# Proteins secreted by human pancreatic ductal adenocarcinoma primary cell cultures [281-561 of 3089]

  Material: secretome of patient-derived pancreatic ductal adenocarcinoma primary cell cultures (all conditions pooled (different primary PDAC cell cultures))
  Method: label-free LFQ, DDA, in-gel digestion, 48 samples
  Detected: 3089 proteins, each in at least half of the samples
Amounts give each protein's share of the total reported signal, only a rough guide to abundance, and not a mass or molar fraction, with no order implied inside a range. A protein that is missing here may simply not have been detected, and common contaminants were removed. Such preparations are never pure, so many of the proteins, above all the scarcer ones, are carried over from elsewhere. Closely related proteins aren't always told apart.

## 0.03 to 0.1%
gene	accession	known_location
AARS1	P49588	cytoplasm and nucleus
ACAT2	Q9BWD1	cytoplasm and cytosol
ADH5	P11766	cytoplasm
AKR1B10	O60218	lysosome and secreted
AKR1C1	Q04828	cytoplasm and cytosol
ANXA1	P04083	nucleus and cytoplasm
APEH	P13798	cytoplasm
APOBEC3G	Q9HC16	cytoplasm and nucleus
ARHGDIB	P52566	cytoplasm and cytosol
ARPC1B	O15143	cytoplasm and cytoskeleton
ARPC2	O15144	cytoplasm and cytoskeleton
AZGP1	P25311	secreted
BLVRB	P30043	cytoplasm
CACYBP	Q9HB71	nucleus and cytoplasm
CAPZA1	P52907	cytoplasm and cytoskeleton
CAPZB	P47756	cytoplasm and cytoskeleton
CAST	P20810	
CCT4	P50991	cytoplasm and melanosome
CCT6A	P40227	cytoplasm
CCT7	Q99832	cytoplasm
CDV3	Q9UKY7	cytoplasm
CFB	P00751	secreted and cell surface
CMPK1	P30085	nucleus and cytoplasm
CNBP	P62633	nucleus and cytoplasm
CORO1C	Q9ULV4	cell membrane and cell projection
CPD	O75976	cell membrane
CPE	P16870	cytoplasmic vesicle and secretory vesicle
CS	O75390	mitochondrion
CSTB	P04080	cytoplasm and nucleus
CTSA	P10619	lysosome
CTSC	P53634	lysosome
CTSL	P07711	lysosome and apical cell membrane
CTTN	Q14247	cytoplasm and cytoskeleton
CUTA	O60888	
DARS1	P14868	cytoplasm and cytosol
DDAH1	O94760	
DDT/DDTL	P30046	cytoplasm
DKK1	O94907	secreted
DLD	P09622	mitochondrion and nucleus
DPYSL2	Q16555	cytoplasm and cytosol
EFEMP1	Q12805	secreted and extracellular space
EIF3A	Q14152	cytoplasm
EPRS1	P07814	cytoplasm and cytosol
ERH	P84090	nucleus
ERP29	P30040	endoplasmic reticulum and melanosome
ESD	P10768	cytoplasm and cytoplasmic vesicle
FKBP3	Q00688	nucleus
G3BP1	Q13283	cytoplasm and cytosol
G6PD	P11413	cytoplasm and cytosol
GARS1	P41250	cytoplasm and cell projection
GDA	Q9Y2T3	
GGCT	O75223	
GLOD4	Q9HC38	mitochondrion
GRN	P28799	secreted and lysosome
HNRNPF	P52597	nucleus and nucleoplasm
HNRNPL	P14866	nucleus and nucleoplasm
HNRNPU	Q00839	nucleus and chromosome
HPRT1	P00492	cytoplasm
HSPA9	P38646	mitochondrion and nucleus
HSPB1	P04792	cytoplasm and nucleus
IDI1	Q13907	peroxisome
IGFBP4	P22692	secreted
ILF2	Q12905	nucleus and nucleolus
KARS1	Q15046	cytoplasm and cytosol
KTN1	Q86UP2	endoplasmic reticulum
LAMA3	Q16787	secreted and extracellular space
LAMA5	O15230	secreted and extracellular space
LAMB3	Q13751	secreted and extracellular space
LASP1	Q14847	cytoplasm and cell cortex
LCN2	P80188	secreted and cytoplasmic granule lumen
LMAN2	Q12907	endoplasmic reticulum and Golgi
LMNB1	P20700	nucleus
MANF	P55145	secreted and endoplasmic reticulum
MAP4	P27816	cytoplasm and cytoskeleton
MAT2A	P31153	
ME1	P48163	cytoplasm
MET	P08581	membrane and secreted
NACA	Q13765	cytoplasm and nucleus
NAP1L1	P55209	nucleus and melanosome
NASP	P49321	cytoplasm and nucleus
NAXE	Q8NCW5	mitochondrion and secreted
NQO1	P15559	cytoplasm and cytosol
NUDC	Q9Y266	cytoplasm and cytoskeleton
NUDT5	Q9UKK9	nucleus
OLA1	Q9NTK5	cytoplasm and nucleus
PAICS	P22234	
PARP1	P09874	chromosome and nucleus
PCBP1	Q15365	nucleus and cytoplasm
PCSK9	Q8NBP7	cytoplasm and secreted
PDCD6IP	Q8WUM4	cytoplasm and cytosol
PDLIM1	O00151	cytoplasm and cytoskeleton
PDXK	O00764	cytoplasm and cytosol
PEPD	P12955	
PGM2	Q96G03	cytoplasm and cytosol
PLOD3	O60568	rough endoplasmic reticulum and endoplasmic reticulum
PPL	O60437	cell junction and desmosome
PPP1CB	P62140	cytoplasm and nucleus
PPP2R1A	P30153	cytoplasm and nucleus
PRDX3	P30048	mitochondrion and cytoplasm
PRDX4	Q13162	cytoplasm and endoplasmic reticulum
PRDX5	P30044	mitochondrion and cytoplasm
PSAT1	Q9Y617	
PSMB2	P49721	cytoplasm and nucleus
PSMB3	P49720	cytoplasm and nucleus
PSMB4	P28070	cytoplasm and nucleus
PSMB5	P28074	cytoplasm and nucleus
PSMB7	Q99436	cytoplasm and nucleus
PSME1	Q06323	
PSME2	Q9UL46	
PTBP1	P26599	nucleus
PTGES3	Q15185	cytoplasm
PTMS	P20962	
QARS1	P47897	cytoplasm and cytosol
RAB11B	Q15907	recycling endosome membrane and cytoplasmic vesicle
RBM26	Q5T8P6	
RBMX	P38159	nucleus
RCC2	Q9P258	nucleus and nucleolus
RNH1	P13489	cytoplasm and nucleus
RPL12	P30050	cytoplasm
RPLP0/RPLP0P6	P05388	nucleus and cytoplasm
RPS12	P25398	cytoplasm and nucleus
RPS21	P63220	cytoplasm and cytosol
RPS27A	P62979	cytoplasm and nucleus
RRBP1	Q9P2E9	endoplasmic reticulum
S100A10	P60903	
S100A16	Q96FQ6	nucleus and nucleolus
SEPTIN2	Q15019	cytoplasm and cytoskeleton
SERPINB6	P35237	cytoplasm
SFPQ	P23246	nucleus and cytoplasm
SKP1	P63208	
SND1	Q7KZF4	cytoplasm and nucleus
SNRPD2	P62316	cytoplasm and cytosol
SNRPD3	P62318	cytoplasm and cytosol
SOD2	P04179	mitochondrion
SPARC	P09486	secreted and extracellular space
SPINT1	O43278	secreted and cytoplasm
ST13/ST13P5	P50502	cytoplasm
STRAP	Q9Y3F4	cytoplasm and nucleus
SUB1	P53999	nucleus
SYNJ2BP	P57105	mitochondrion
TFPI	P10646	secreted and microsome membrane
TINAGL1	Q9GZM7	secreted
TPM2	P07951	cytoplasm and cytoskeleton
TRIM28	Q13263	nucleus
UGP2	Q16851	cytoplasm
USP14	P54578	cytoplasm and cell membrane
VCAN	P13611	secreted and extracellular space
XRCC6	P12956	nucleus and chromosome
YARS1	P54577	cytoplasm and nucleus
YBX1	P67809	cytoplasm and nucleus
YWHAH	Q04917	

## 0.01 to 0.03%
gene	protein_id	known_location
ACTR2	P61160	cytoplasm and cytoskeleton
ADAM10	O14672	cell membrane and Golgi
ADK	P55263	nucleus and cytoplasm
AIMP1	Q12904	nucleus and cytoplasm
ALDH1A1	P00352	cytoplasm and cytosol
ARCN1	P48444	cytoplasm and Golgi
ARPC3	O15145	cytoplasm and cytoskeleton
ATOX1	O00244	
ATP5F1B	P06576	mitochondrion
ATP5IF1	Q9UII2	mitochondrion
BANF1	O75531	nucleus and chromosome
BLMH	Q13867	cytoplasm and cytoplasmic granule
BOLA2	Q9H3K6	cytoplasm and nucleus
BSG	P35613	melanosome and cell membrane
CAPN2	P17655	cytoplasm and cell membrane
CBX1	P83916	nucleus
CD59	P13987	cell membrane and secreted
CD9	P21926	cell membrane and membrane
CDC37	Q16543	cytoplasm
CLIC4	Q9Y696	cytoplasm and cytoskeleton
CLTB	P09497	cytoplasmic vesicle membrane and membrane
COX6B1	P14854	mitochondrion
CP	P00450	secreted
CTSH	P09668	lysosome
CYCS	P99999	mitochondrion
DEK	P35659	nucleus
DNAJC8	O75937	nucleus
EFHD2	Q96C19	membrane raft
EFNB1	P98172	cell membrane and membrane raft
EIF2S3/EIF2S3B	P41091	cytoplasm and cytosol
EIF3B	P55884	cytoplasm and stress granule
EIF3C/EIF3CL	Q99613	cytoplasm
EIF3I	Q13347	cytoplasm
EIF3J	O75822	cytoplasm
EIF4B	P23588	
EIF4H	Q15056	cytoplasm and perinuclear region
EIF5B	O60841	cytoplasm
ELOC	Q15369	nucleus
ENOPH1	Q9UHY7	cytoplasm and nucleus
FAH	P16930	
FBLN1	P23142	secreted and extracellular space
FUCA1	P04066	lysosome
FUCA2	Q9BTY2	secreted
GALNT2	Q10471	Golgi and secreted
GART	P22102	
GBE1	Q04446	
GLRX3	O76003	cytoplasm and cytosol
GLUD1/GLUD2	P00367	mitochondrion and endoplasmic reticulum
GNPDA1	P46926	cytoplasm
GOLM1	Q8NBJ4	Golgi
HARS1	P12081	cytoplasm
HK1	P19367	mitochondrion and cytoplasm
HMGN2	P05204	nucleus and cytoplasm
HSP90AB2P	Q58FF8	cytoplasm
HTRA1	Q92743	cell membrane and secreted
IL18	Q14116	cytoplasm and cytosol
IPO5	O00410	cytoplasm and nucleus
ITGB1	P05556	cell membrane and cell projection
JPT1	Q9UK76	nucleus and cytoplasm
KYNU	Q16719	cytoplasm and cytosol
LAMP1	P11279	lysosome and endosome membrane
LGALS3	P17931	cytoplasm and nucleus
LSR	Q86X29	cell membrane and cell junction
MAPRE1	Q15691	cytoplasm and cytoskeleton
MMP2	P08253	secreted and extracellular space
MSLN	Q13421	cell membrane and Golgi
MTHFD1	P11586	cytoplasm
MYL12A/MYL12B	P19105	
NANS	Q9NR45	
NARS1	O43776	cytoplasm
NEDD8	Q15843	nucleus
NIT2	Q9NQR4	cytoplasm
NNMT	P40261	cytoplasm
NONO	Q15233	nucleus and nucleolus
NUCKS1	Q9H1E3	nucleus and chromosome
OTUB1	Q96FW1	cytoplasm
PAFAH1B1	P43034	cytoplasm and cytoskeleton
PAFAH1B2	P68402	cytoplasm
PCMT1	P22061	cytoplasm and cytosol
PDAP1	Q13442	
PDCD5	O14737	
PGLS	O95336	cytoplasm
PI3	P19957	secreted
PLAT	P00750	secreted and extracellular space
PREP	P48147	cytoplasm
PRMT1	Q99873	nucleus and nucleoplasm
PSCA	O43653	cell membrane
PSMD11	O00231	nucleus and cytoplasm
PSMD2	Q13200	
PYGL	P06737	cytoplasm and cytosol
QDPR	P09417	
RAD23B	P54727	nucleus and cytoplasm
RANBP1	P43487	
RARS1	P54136	cytoplasm and cytosol
RBBP7	Q16576	nucleus
RBM3	P98179	nucleus and cytoplasm
RBM8A	Q9Y5S9	nucleus and cytoplasm
RPE	Q96AT9	
RPL4	P36578	cytoplasm
RPS17	P08708	cytoplasm and nucleus
RPS19	P39019	cytoplasm and nucleus
RPS3	P23396	cytoplasm and nucleus
RPS3A	P61247	cytoplasm and nucleus
RPS5	P46782	cytoplasm and nucleus
RPS7	P62081	cytoplasm and cytoskeleton
RPS8	P62241	cytoplasm and membrane
RUVBL1	Q9Y265	nucleus and nucleoplasm
RUVBL2	Q9Y230	nucleus and nucleoplasm
S100A13	Q99584	cytoplasm and secreted
SDC4	P31431	membrane and secreted
SDCBP	O00560	cell junction and focal adhesion
SEPTIN11	Q9NVA2	cytoplasm and cytoskeleton
SEPTIN7	Q16181	cytoplasm and chromosome
SERPINB5	P36952	secreted and extracellular space
SERPINE1	P05121	secreted
SIAE	Q9HAT2	lysosome and cytoplasm
SLC3A2	P08195	apical cell membrane and cell membrane
SMS	P52788	
SORD	Q00796	mitochondrion and cell projection
SSBP1	Q04837	mitochondrion
TGFB2	P61812	secreted and extracellular space
TMPO	P42166	nucleus and chromosome
TNFRSF12A	Q9NP84	membrane
TP53I3	Q53FA7	
TPP1	O14773	lysosome and melanosome
TXNDC12	O95881	endoplasmic reticulum
UFM1	P61960	nucleus and cytoplasm
VAPA	Q9P0L0	endoplasmic reticulum and cell membrane
WFDC2	Q14508	secreted
XRCC5	P13010	nucleus and nucleolus